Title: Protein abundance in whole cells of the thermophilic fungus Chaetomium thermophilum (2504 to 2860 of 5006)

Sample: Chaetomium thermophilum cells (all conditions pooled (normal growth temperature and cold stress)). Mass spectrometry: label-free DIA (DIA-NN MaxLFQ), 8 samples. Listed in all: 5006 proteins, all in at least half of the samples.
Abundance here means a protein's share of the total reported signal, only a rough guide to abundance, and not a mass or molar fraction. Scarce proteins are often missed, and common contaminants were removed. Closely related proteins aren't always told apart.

2504. CTHT_0056140 (Putative splicing factor)  33 ppm
2505. CTHT_0060940 (protein-histidine N-methyltransferase)  33 ppm
2506. CTHT_0058360 (Methyltransferase-like protein)  33 ppm
2507. CTHT_0007150 (Leucine rich repeat domain containing protein)  33 ppm
2508. CTHT_0045660 (Xylanolytic transcriptional activator regulatory domain-containing protein)  33 ppm
2509. CTHT_0071560 (DNA polymerase)  33 ppm
2510. CTHT_0009070 (Putative SPT2 chromatin protein)  33 ppm
2511. CTHT_0011080 (RNA helicase (Ski2)-like protein)  33 ppm
2512. CTHT_0063280 (Mediator of RNA polymerase II transcription subunit 1)  33 ppm
2513. CTHT_0037130 (Alpha-1,2-mannosyltransferase-like protein)  33 ppm
2514. CTHT_0066720 (Coenzyme Q-binding protein COQ10 START domain-containing protein)  33 ppm
2515. CTHT_0057800 (Uncharacterized protein)  33 ppm
2516. CTHT_0063150 (Uncharacterized protein)  33 ppm
2517. CTHT_0042030 (NADH dehydrogenase [ubiquinone] 1 beta subcomplex subunit 7)  32 ppm
2518. TRM8 (tRNA (guanine-N(7)-)-methyltransferase)  32 ppm
2519. CTHT_0060120 (Uncharacterized protein)  32 ppm
2520. CTHT_0052200 (U3 small nucleolar ribonucleoprotein protein IMP3)  32 ppm
2521. CTHT_0024100 (PXA domain-containing protein)  32 ppm
2522. CTHT_0013800 (Replication factor C subunit 1)  32 ppm
2523. CTHT_0018190 (NmrA-like domain-containing protein)  32 ppm
2524. CTHT_0056120 (ELMO domain-containing protein)  32 ppm
2525. CTHT_0006330 (Putative pre-mRNA splicing protein)  32 ppm
2526. CTHT_0007740 (AB hydrolase-1 domain-containing protein)  32 ppm
2527. CTHT_0046030 (Putative U3 small nucleolar ribonucleoprotein protein)  32 ppm
2528. CTHT_0026570 (Putative vacuolar-protein sorting-associated protein)  32 ppm
2529. LSM8 (LSM2-LSM8 complex subunit LSM8)  32 ppm
2530. CTHT_0009190 (Signal peptidase complex subunit 2)  32 ppm
2531. CTHT_0055330 (RRM domain-containing protein)  32 ppm
2532. CTHT_0028250 (Protein transport protein SEC22)  32 ppm
2533. CTHT_0010130 (Uncharacterized protein)  32 ppm
2534. CTHT_0001250 (AAA+ ATPase domain-containing protein)  32 ppm
2535. CTHT_0045210 (Gamma subunit-like protein)  32 ppm
2536. CTHT_0021790 (Putative mitochondrial succinate-fumarate transporter protein)  32 ppm
2537. CTHT_0012680 (Roadblock/LAMTOR2 domain-containing protein)  32 ppm
2538. CTHT_0031540 (Caffeine-induced death protein Cid2)  32 ppm
2539. CTHT_0035570 (ATPase synthesis protein 25)  32 ppm
2540. CTHT_0054230 (Carbohydrate kinase PfkB domain-containing protein)  32 ppm
2541. CTHT_0033480 (RNA helicase)  32 ppm
2542. CTHT_0057230 (Peroxisomal ATPase PEX1)  32 ppm
2543. CTHT_0071070 (SRP9 domain-containing protein)  32 ppm
2544. CTHT_0073180 (CAP-Gly domain-containing protein)  32 ppm
2545. CTHT_0051980 (U3 small nucleolar RNA-associated protein 25)  32 ppm
2546. CTHT_0050240 (Zinc finger domain-containing protein)  32 ppm
2547. CTHT_0065490 (Protein farnesyltransferase/geranylgeranyltransferase type-1 subunit alpha)  32 ppm
2548. MED16 (Mediator of RNA polymerase II transcription subunit 16)  32 ppm
2549. CTHT_0017610 (serine C-palmitoyltransferase)  32 ppm
2550. CTHT_0045980 (RNA polymerase-like protein)  32 ppm
2551. CTHT_0058380 (Uncharacterized protein)  32 ppm
2552. CTHT_0047260 (LisH domain-containing protein)  32 ppm
2553. CTHT_0004930 (Gag1-like clamp domain-containing protein)  32 ppm
2554. CTHT_0005420 (Putative transcriptional repressor protein)  31 ppm
2555. CTHT_0022800 (Uncharacterized protein)  31 ppm
2556. CTHT_0028800 (AB hydrolase-1 domain-containing protein)  31 ppm
2557. CTHT_0031930 (ATP phosphoribosyltransferase)  31 ppm
2558. CTHT_0071590 (RRM domain-containing protein)  31 ppm
2559. CTHT_0010780 (Glutamine synthetase)  31 ppm
2560. CTHT_0011070 (Uncharacterized protein)  31 ppm
2561. CTHT_0061270 (Uncharacterized protein)  31 ppm
2562. CTHT_0014700 (Putative GTPase-activating protein)  31 ppm
2563. CTHT_0024910 (Uncharacterized protein)  31 ppm
2564. CTHT_0053710 (Uncharacterized protein)  31 ppm
2565. CTHT_0053150 (non-specific serine/threonine protein kinase)  31 ppm
2566. CTHT_0068560 (Acyltransferase-like protein)  31 ppm
2567. CTHT_0027820 (Putative GTP binding protein)  31 ppm
2568. CTHT_0033540 (Vacuolar membrane-associated protein IML1)  31 ppm
2569. CTHT_0031070 (Tetratricopeptide repeat domain-containing protein)  31 ppm
2570. CTHT_0033040 (CobW/HypB/UreG nucleotide-binding domain-containing protein)  31 ppm
2571. CTHT_0073340 (non-specific serine/threonine protein kinase)  31 ppm
2572. CTHT_0033170 (Bystin-like protein)  31 ppm
2573. CTHT_0057860 (Peroxisomal ATPase PEX6)  31 ppm
2574. CTHT_0055790 (Methyltransferase-like protein)  31 ppm
2575. CTHT_0064590 (Putative pyridoxal phosphate binding protein)  31 ppm
2576. CTHT_0056520 (Phosphotransferase-like protein)  31 ppm
2577. CTHT_0010520 (chitinase)  31 ppm
2578. CTHT_0065480 (mevalonate kinase)  31 ppm
2579. CTHT_0005400 (Putative flocculation suppression protein)  31 ppm
2580. CTHT_0034840 (tRNA (guanine(10)-N(2))-methyltransferase)  31 ppm
2581. CTHT_0063350 (Acyl-CoA dehydrogenase-like protein)  31 ppm
2582. CTHT_0031200 (Autophagy-related protein 33)  31 ppm
2583. CTHT_0010250 (1-phosphatidylinositol 4-kinase)  31 ppm
2584. EFM5 (Protein-lysine N-methyltransferase EFM5)  31 ppm
2585. CTHT_0022870 (LRR-containing protein second PH domain-containing protein)  31 ppm
2586. CTHT_0001220 (Cytochrome c oxidase polypeptide V)  31 ppm
2587. CTHT_0021810 (Acyltransferase 3 domain-containing protein)  31 ppm
2588. CTHT_0018880 (N-acetyltransferase-like protein)  31 ppm
2589. CTHT_0071410 (FAR1 domain-containing protein)  31 ppm
2590. CTHT_0011310 (GRIP domain-containing protein)  31 ppm
2591. CTHT_0044590 (DUF7871 domain-containing protein)  30 ppm
2592. CTHT_0013820 (Protein-serine/threonine kinase)  30 ppm
2593. CTHT_0042840 (Methyltransferase-like protein)  30 ppm
2594. CTHT_0031250 (Extracellular membrane protein CFEM domain-containing protein)  30 ppm
2595. CTHT_0000300 (non-specific serine/threonine protein kinase)  30 ppm
2596. CTHT_0042720 (Putative tata-box binding protein)  30 ppm
2597. CTHT_0005950 (Uncharacterized protein)  30 ppm
2598. CTHT_0069110 (adenosylmethionine decarboxylase)  30 ppm
2599. CTHT_0033030 (Mob1 family protein)  30 ppm
2600. CTHT_0068280 (Transcription initiation factor TFIID subunit-like protein)  30 ppm
2601. CTHT_0069540 (Uncharacterized protein)  30 ppm
2602. CTHT_0010570 (Nuclear distribution protein)  30 ppm
2603. CTHT_0015680 (SANT domain-containing protein)  30 ppm
2604. CTHT_0034230 (Membrane-spanning ATPase-like protein)  30 ppm
2605. CTHT_0046100 (Putative poly(A) binding protein)  30 ppm
2606. CTHT_0014830 (THIF-type NAD/FAD binding fold domain-containing protein)  30 ppm
2607. CTHT_0050850 (Zn(2)-C6 fungal-type domain-containing protein)  30 ppm
2608. CTHT_0034560 (GPN-loop GTPase 2)  30 ppm
2609. CTHT_0054300 (Uncharacterized protein)  30 ppm
2610. CTHT_0010000 (Enzyme regulator-like protein)  30 ppm
2611. CTHT_0049930 (Conserved oligomeric Golgi complex subunit 5)  30 ppm
2612. CTHT_0001210 (glycerol-3-phosphate dehydrogenase)  30 ppm
2613. CTHT_0033090 (Peroxin-7)  30 ppm
2614. CTHT_0035970 (Brix domain-containing protein)  30 ppm
2615. CTHT_0025270 (C2H2-type domain-containing protein)  30 ppm
2616. CTHT_0062870 (Putative 4-amino-4-deoxychorismate protein)  30 ppm
2617. CTHT_0049280 (Mtf2-like C-terminal domain-containing protein)  30 ppm
2618. CTHT_0050720 (Poly [ADP-ribose] polymerase)  30 ppm
2619. CTHT_0065460 (Ste24 endopeptidase)  30 ppm
2620. CTHT_0061150 (Uncharacterized protein)  30 ppm
2621. CTHT_0060600 (COX assembly mitochondrial protein)  30 ppm
2622. CTHT_0015850 (SNAP receptor-like protein)  30 ppm
2623. CTHT_0016950 (BolA domain-containing protein)  30 ppm
2624. CTHT_0003720 (HCNGP-like protein)  30 ppm
2625. CTHT_0057760 (Small conjugating protein ligase-like protein)  30 ppm
2626. CTHT_0061940 (Putative 1,3-beta-glucan protein)  30 ppm
2627. CTHT_0017370 (Uncharacterized protein)  30 ppm
2628. CTHT_0067790 (Putative ATP-binding cassette protein)  30 ppm
2629. CTHT_0068880 (Uncharacterized protein)  30 ppm
2630. CTHT_0053030 (Major facilitator superfamily (MFS) profile domain-containing protein)  30 ppm
2631. CTHT_0061980 (RRM domain-containing protein)  30 ppm
2632. CTHT_0059010 (Vacuolar protein sorting-associated protein 28)  30 ppm
2633. katG (Catalase-peroxidase)  30 ppm
2634. CTHT_0048330 (Conserved oligomeric Golgi complex subunit 6)  30 ppm
2635. CTHT_0048610 (Uncharacterized protein)  29 ppm
2636. CTHT_0001590 (AAA+ ATPase domain-containing protein)  29 ppm
2637. CTHT_0006590 (Prohibitin-like protein)  29 ppm
2638. CTHT_0030880 (F-box domain-containing protein)  29 ppm
2639. CTHT_0064980 (tRNA (adenine(58)-N(1))-methyltransferase catalytic subunit TRM61)  29 ppm
2640. CTHT_0053340 (DUF7707 domain-containing protein)  29 ppm
2641. CTHT_0057330 (Fumarylacetoacetase-like C-terminal domain-containing protein)  29 ppm
2642. CTHT_0027690 (NADH dehydrogenase [ubiquinone] 1 alpha subcomplex subunit)  29 ppm
2643. CTHT_0020090 (U3 snoRNP protein)  29 ppm
2644. CTHT_0028720 (Ubiquitin interaction domain-containing protein)  29 ppm
2645. CTHT_0023300 (Putative vacuolar protein sorting-associated protein)  29 ppm
2646. CTHT_0047360 (RNA helicase)  29 ppm
2647. CTHT_0021220 (Dynactin subunit 4)  29 ppm
2648. CTHT_0020070 (ARID domain-containing protein)  29 ppm
2649. CTHT_0029210 (MARVEL domain-containing protein)  29 ppm
2650. CTHT_0009080 (Ribosome biogenesis protein NSA2 homolog)  29 ppm
2651. CTHT_0052340 (Pre-mRNA-splicing factor SPF27)  29 ppm
2652. CTHT_0008540 (RNA binding protein)  29 ppm
2653. CTHT_0021100 (Cyanovirin-N domain-containing protein)  29 ppm, detected in 7 of 8
2654. EED (Polycomb protein EED)  29 ppm
2655. CTHT_0003700 (L-lactate dehydrogenase (cytochrome))  29 ppm
2656. CTHT_0030380 (V-type proton ATPase subunit F)  29 ppm
2657. CTHT_0049650 (Putative transport protein)  29 ppm
2658. LSM1 (U6 snRNA-associated Sm-like protein LSm1)  29 ppm
2659. CTHT_0052420 (Protein BZZ1)  29 ppm
2660. CTHT_0068210 (Calcineurin-like phosphoesterase domain-containing protein)  29 ppm
2661. CTHT_0056040 (Glycogen debranching enzyme)  29 ppm
2662. CTHT_0000690 (Indole-diterpene biosynthesis protein PaxU)  29 ppm
2663. CTHT_0033500 (Xylanolytic transcriptional activator regulatory domain-containing protein)  29 ppm
2664. CTHT_0023500 (Protein kinase domain-containing protein)  29 ppm
2665. CTHT_0027440 (TPR-like protein)  29 ppm
2666. CTHT_0019800 (Uncharacterized protein)  29 ppm
2667. CTHT_0050330 (Uncharacterized protein)  29 ppm
2668. CTHT_0054380 (Uncharacterized protein)  29 ppm
2669. CTHT_0013980 (DUF8032 domain-containing protein)  29 ppm
2670. CTHT_0000350 (Guanyl-specific ribonuclease-like protein)  29 ppm
2671. CTHT_0039970 (O-methyltransferase-like protein)  28 ppm
2672. CTHT_0023990 (Glutathione synthetase)  28 ppm
2673. CTHT_0007370 (Conidiophore development protein hymA)  28 ppm
2674. CTHT_0026870 (Uncharacterized protein)  28 ppm
2675. CTHT_0002870 (Ribosomal RNA-processing protein 42)  28 ppm
2676. CTHT_0071600 (Serine-threonine protein kinase-like protein)  28 ppm
2677. CTHT_0014570 (Serine/threonine-protein kinase MEC1)  28 ppm
2678. CTHT_0036170 (Mannosyltransferase)  28 ppm
2679. CTHT_0071810 (Nudix hydrolase domain-containing protein)  28 ppm
2680. CTHT_0056760 (Putative fkbp12-associated protein)  28 ppm
2681. CTHT_0046440 (Holocytochrome c-type synthase)  28 ppm
2682. CTHT_0053680 (Velvet domain-containing protein)  28 ppm
2683. CTHT_0067280 (Apurinic-apyrimidinic endonuclease 1)  28 ppm
2684. CTHT_0052270 (Uncharacterized protein)  28 ppm
2685. CTHT_0003430 (Small-subunit processome Utp12 domain-containing protein)  28 ppm
2686. CTHT_0041940 (Uncharacterized protein)  28 ppm
2687. CTHT_0067890 (Mitochondrial import inner membrane translocase subunit TIM50)  28 ppm
2688. CTHT_0003710 (Uncharacterized protein)  28 ppm
2689. CTHT_0053270 (Integral membrane protein)  28 ppm
2690. CTHT_0007680 (Uncharacterized protein)  28 ppm
2691. CTHT_0067910 (Protein CASP)  28 ppm
2692. CTHT_0017350 (Translation machinery-associated protein 16)  28 ppm
2693. CTHT_0069100 (Cytosolic Fe-S cluster assembling factor cfd1-like protein)  28 ppm
2694. CTHT_0022750 (Protein PBN1)  28 ppm
2695. CTHT_0058440 (Uncharacterized protein)  28 ppm
2696. CTHT_0030520 (2,4-dienoyl-CoA reductase [(3E)-enoyl-CoA-producing])  28 ppm
2697. CTHT_0023210 (Peroxisomal biogenesis factor 3-like protein)  28 ppm
2698. CTHT_0036640 (Phosphatidate cytidylyltransferase, mitochondrial)  28 ppm
2699. CTHT_0060570 (Uncharacterized protein)  28 ppm
2700. CTHT_0053900 (C2H2-type domain-containing protein)  28 ppm
2701. CTHT_0024140 (Fe2OG dioxygenase domain-containing protein)  28 ppm
2702. CTHT_0009350 (Diphthine--ammonia ligase)  28 ppm
2703. CTHT_0027420 (Peroxisomal adenine nucleotide transporter 1)  28 ppm
2704. CTHT_0034380 (Cryptic loci regulator 2 N-terminal domain-containing protein)  28 ppm
2705. CTHT_0066800 (Uncharacterized protein)  28 ppm
2706. CTHT_0025910 (Putative resistance protein)  28 ppm
2707. CTHT_0013040 (RRM domain-containing protein)  28 ppm
2708. CTHT_0012690 (Helicase-like protein)  28 ppm
2709. CTHT_0004750 (DNA-directed RNA polymerase III subunit RPC9)  28 ppm
2710. HT_0061110 (Ribosome production factor 2 homolog)  27 ppm
2711. CTHT_0010010 (WD40 repeat-containing protein)  27 ppm
2712. TSR3 (18S rRNA aminocarboxypropyltransferase)  27 ppm
2713. CTHT_0023890 (Histone H3-like centromeric protein CSE4)  27 ppm
2714. CTHT_0011570 (Mitochondrial carrier protein rim2-like protein)  27 ppm
2715. CTHT_0030670 (GST C-terminal domain-containing protein)  27 ppm
2716. AMO1 (Nucleoporin AMO1)  27 ppm
2717. CTHT_0028760 (Uncharacterized protein)  27 ppm
2718. CTHT_0028840 (Putative FAD binding protein)  27 ppm
2719. CTHT_0012580 (Putative wiskott-aldrich syndrome protein)  27 ppm
2720. CTHT_0025670 (U1 small nuclear ribonucleoprotein 70 kDa-like protein)  27 ppm
2721. CTHT_0041650 (Uncharacterized protein)  27 ppm
2722. CTHT_0039240 (RNA exonuclease 4)  27 ppm
2723. CTHT_0043060 (Phosphatidyl-N-methylethanolamine N-methyltransferase)  27 ppm
2724. CTHT_0011520 (Uncharacterized protein)  27 ppm
2725. CTHT_0054990 (Uncharacterized protein)  27 ppm
2726. CTHT_0060080 (Glutaredoxin-like protein)  27 ppm
2727. CTHT_0009390 (RNA 3'-terminal phosphate cyclase-like protein)  27 ppm
2728. CTHT_0062640 (Chitin synthase)  27 ppm
2729. CTHT_0026280 (Elongation of fatty acids protein)  27 ppm
2730. CTHT_0030310 (Thioesterase domain-containing protein)  27 ppm
2731. CTHT_0042910 (Tubulin-tyrosine ligase-like protein)  27 ppm
2732. POM34 (Nucleoporin POM34)  27 ppm
2733. CTHT_0029240 (Ribosomal protein s13-like protein)  27 ppm
2734. CTHT_0005940 (Type 2C protein phosphatase-like protein)  27 ppm
2735. CTHT_0008340 (tRNA-specific adenosine-34 deaminase subunit tad3-like protein)  27 ppm
2736. CTHT_0024520 (Dephospho-CoA kinase-like protein)  27 ppm
2737. CTHT_0031100 (18S rRNA factor 2)  27 ppm
2738. CTHT_0040920 (Putative tRNA (cytidine(32)/guanosine(34)-2'-O)-methyltransferase)  27 ppm
2739. CTHT_0058560 (Protein CFT1)  27 ppm
2740. CTHT_0050870 (Uncharacterized protein)  27 ppm
2741. CTHT_0018850 (chitinase)  27 ppm
2742. CTHT_0030110 (Pyridoxamine 5'-phosphate oxidase Alr4036 family FMN-binding domain-containing protein)  27 ppm
2743. CDC50 (Phospholipid-transporting ATPase accessory subunit CDC50)  27 ppm
2744. CTHT_0054790 (Pre-mRNA processing factor 4 (PRP4)-like domain-containing protein)  27 ppm
2745. CTHT_0017290 (RNA polymerase II-associated protein RBA50)  27 ppm
2746. CTHT_0038810 (Mitochondrial import inner membrane translocase subunit Tim21)  27 ppm
2747. CTHT_0024550 (Cytochrome P450 monooxygenase-like protein)  27 ppm
2748. CTHT_0036800 (Mitochondrial fission process protein 1)  27 ppm
2749. CTHT_0017450 (Translation initiation factor IF-2, mitochondrial)  27 ppm
2750. CTHT_0042500 (Tudor domain-containing protein)  26 ppm
2751. CTHT_0041100 (Uncharacterized protein)  26 ppm
2752. CTHT_0028120 (Uncharacterized protein)  26 ppm
2753. CTHT_0033470 (J domain-containing protein)  26 ppm
2754. CTHT_0008440 (Small EDRK-rich factor-like N-terminal domain-containing protein)  26 ppm
2755. CTHT_0034280 (Uncharacterized protein)  26 ppm
2756. CTHT_0025440 (MIOS-like alpha-solenoid domain-containing protein)  26 ppm
2757. CTHT_0063200 (DNA replication licensing factor MCM2)  26 ppm
2758. CTHT_0014860 (Alpha-1,6-mannosyltransferase-like protein)  26 ppm
2759. CTHT_0005190 (Uncharacterized protein)  26 ppm
2760. CTHT_0044570 (CMP/dCMP-type deaminase domain-containing protein)  26 ppm
2761. CTHT_0068900 (M7G(5')pppn diphosphatase-like protein)  26 ppm
2762. CTHT_0064370 (Uncharacterized protein)  26 ppm
2763. NDC1 (Nucleoporin NDC1)  26 ppm
2764. CTHT_0054050 (U2 small nuclear ribonucleoprotein B'-like protein)  26 ppm
2765. CTHT_0027160 (Poly(A) polymerase)  26 ppm
2766. CTHT_0051260 (FAD dependent oxidoreductase domain-containing protein)  26 ppm
2767. CTHT_0034580 (MoaB/Mog domain-containing protein)  26 ppm
2768. CTHT_0061930 (Exocyst complex component Sec8)  26 ppm
2769. CTHT_0060380 (GIT Spa2 homology (SHD) domain-containing protein)  26 ppm
2770. CTHT_0020560 (T-complex protein 11-like protein)  26 ppm
2771. CTHT_0026910 (Putative universal stress protein)  26 ppm
2772. CTHT_0043720 (BRCT domain-containing protein)  26 ppm
2773. CTHT_0043420 (Catechol 1,2-dioxygenase-like protein)  26 ppm
2774. CTHT_0059380 (Uncharacterized protein)  26 ppm
2775. CTHT_0032670 (Vps72/YL1 C-terminal domain-containing protein)  26 ppm
2776. CTHT_0002500 (Kinetochore protein SPC25)  26 ppm
2777. CTHT_0025570 (Conserved oligomeric Golgi complex subunit 1)  26 ppm
2778. CTHT_0001060 (ubiquitinyl hydrolase 1)  26 ppm
2779. CTHT_0061260 (Putative inositol polyphosphate protein)  26 ppm
2780. CTHT_0062890 (t-SNARE coiled-coil homology domain-containing protein)  26 ppm
2781. CTHT_0025450 (rRNA-processing protein EFG1)  26 ppm
2782. CTHT_0063660 (RNA helicase)  26 ppm
2783. CTHT_0049200 (Uncharacterized protein)  26 ppm
2784. CTHT_0034610 (S-adenosyl-L-methionine-dependent tRNA 4-demethylwyosine synthase)  26 ppm
2785. CTHT_0014410 (Putative chitin synthase regulatory factor)  26 ppm
2786. CTHT_0056790 (Exoribonuclease phosphorolytic domain-containing protein)  26 ppm
2787. CTHT_0007650 (Uncharacterized protein)  26 ppm
2788. CTHT_0071080 (Uncharacterized protein)  26 ppm
2789. CTHT_0009560 (RNA helicase)  26 ppm
2790. CTHT_0059990 (DNA polymerase epsilon subunit D)  26 ppm
2791. CTHT_0011140 (SWIRM domain-containing protein)  26 ppm
2792. CTHT_0042700 (CID domain-containing protein)  26 ppm
2793. CTHT_0024930 (Conserved oligomeric Golgi complex subunit 2)  26 ppm
2794. CTHT_0037550 (Dol-P-Glc:Glc(2)Man(9)GlcNAc(2)-PP-Dol alpha-1,2-glucosyltransferase)  26 ppm
2795. CTHT_0021750 (DNA-directed RNA polymerase II subunit RPB9-like zinc ribbon domain-containing protein)  26 ppm
2796. CTHT_0023170 (Uncharacterized protein)  26 ppm
2797. CTHT_0041000 (adenosine deaminase)  26 ppm
2798. CTHT_0070680 (ATP-dependent RNA helicase-like protein)  26 ppm
2799. CTHT_0066240 (N-terminal acetyltransferase-like protein)  26 ppm
2800. CTHT_0051310 (Altered inheritance of mitochondria protein 24, mitochondrial)  26 ppm
2801. CTHT_0055610 (Uncharacterized protein)  26 ppm
2802. CTHT_0015930 (Chromatin modification-related protein EAF3)  26 ppm
2803. CTHT_0058430 (Bola-like protein)  26 ppm
2804. CTHT_0006180 (GYF domain-containing protein)  25 ppm
2805. CTHT_0062110 (Putative low-temperature viability protein)  25 ppm
2806. CTHT_0010980 (Putative motor protein)  25 ppm
2807. CTHT_0070630 (Kri1-like C-terminal domain-containing protein)  25 ppm
2808. CTHT_0006600 (ATP-dependent RNA helicase)  25 ppm
2809. CTHT_0048130 (HIG1 domain-containing protein)  25 ppm
2810. CTHT_0018420 (deoxyribose-phosphate aldolase)  25 ppm
2811. CTHT_0016640 (Acyl-CoA dehydrogenase-like protein)  25 ppm
2812. CTHT_0063990 (U1-type domain-containing protein)  25 ppm
2813. CTHT_0024650 (Peroxin 26)  25 ppm
2814. CTHT_0061680 (Mitochondrial GTPase mss1-like protein)  25 ppm
2815. CTHT_0008650 (Genetic interactor of prohibitins 3, mitochondrial)  25 ppm
2816. CTHT_0020970 (P-type Na(+) transporter)  25 ppm
2817. CTHT_0008950 (Uncharacterized protein)  25 ppm
2818. CTHT_0031140 (ASTRA-associated protein 1)  25 ppm
2819. CTHT_0037660 (Uncharacterized protein)  25 ppm
2820. CTHT_0013560 (Uncharacterized protein)  25 ppm
2821. CTHT_0025690 (Mating factor A secretion protein STE6-like protein)  25 ppm
2822. CTHT_0016230 (UDENN FLCN/SMCR8-type domain-containing protein)  25 ppm
2823. CTHT_0070310 (Condensin complex subunit 3-like protein)  25 ppm
2824. CTHT_0014030 (Uncharacterized protein)  25 ppm
2825. CTHT_0069300 (Trafficking protein particle complex subunit)  25 ppm
2826. CTHT_0012560 (ERCC4 domain-containing protein)  25 ppm
2827. CTHT_0040790 (3-keto-steroid reductase)  25 ppm
2828. CTHT_0002130 (Putative ras guanyl-nucleotide exchange factor)  25 ppm
2829. CTHT_0052720 (Uncharacterized protein)  25 ppm
2830. CTHT_0014500 (Ectonucleotide pyrophosphatase/phosphodiesterase-like protein)  25 ppm
2831. CTHT_0034690 (Transcription factor CBF/NF-Y/archaeal histone domain-containing protein)  25 ppm
2832. CTHT_0044300 (Vacuolar protein sorting-associated protein 27)  25 ppm
2833. CTHT_0004430 (Putative kinesin family protein)  25 ppm
2834. CTHT_0008080 (RHO1 GDP-GTP exchange protein 1-like protein)  25 ppm
2835. CTHT_0069650 (DNA polymerase alpha subunit B)  25 ppm
2836. CTHT_0066440 (Putative mitochondrial translation system protein)  25 ppm
2837. CTHT_0064810 (precorrin-2 dehydrogenase)  25 ppm
2838. CTHT_0055030 (Vacuolar protein sorting-associated protein 8 central domain-containing protein)  25 ppm
2839. CTHT_0045850 (Uncharacterized protein)  25 ppm
2840. CTHT_0060880 (Protein arginine methyltransferase NDUFAF7)  25 ppm
2841. CTHT_0026470 (Uncharacterized protein)  25 ppm
2842. CTHT_0044260 (CHY-type domain-containing protein)  25 ppm
2843. CTHT_0027300 (Putative fork head protein)  25 ppm
2844. COQ4 (4-hydroxy-3-methoxy-5-polyprenylbenzoate decarboxylase)  25 ppm
2845. CTHT_0054320 (ADP-ribosylation factor GTPase-activating protein)  25 ppm
2846. CTHT_0004960 (EKC/KEOPS complex subunit GON7)  25 ppm
2847. CTHT_0010690 (Serine hydrolase domain-containing protein)  24 ppm
2848. CTHT_0053810 (Condensin complex subunit 2)  24 ppm
2849. CTHT_0025140 (Filamentation protein)  24 ppm
2850. CTHT_0004510 (Uncharacterized protein)  24 ppm
2851. CTHT_0036760 (PCI domain-containing protein)  24 ppm
2852. CTHT_0001440 (propanoyl-CoA C-acyltransferase)  24 ppm
2853. CTHT_0051480 (HTH APSES-type domain-containing protein)  24 ppm
2854. CTHT_0060900 (Uncharacterized protein)  24 ppm
2855. CTHT_0056420 (WIBG Mago-binding domain-containing protein)  24 ppm
2856. CTHT_0011870 (Cytochrome c oxidase subunit 13, mitochondrial)  24 ppm
2857. CTHT_0040490 (SGF29 C-terminal domain-containing protein)  24 ppm
2858. CTHT_0001680 (Rab-GAP TBC domain-containing protein)  24 ppm
2859. CTHT_0059730 (Probable beta-glucosidase btgE)  24 ppm
2860. CTHT_0051430 (Quinone oxidoreductase-like protein)  24 ppm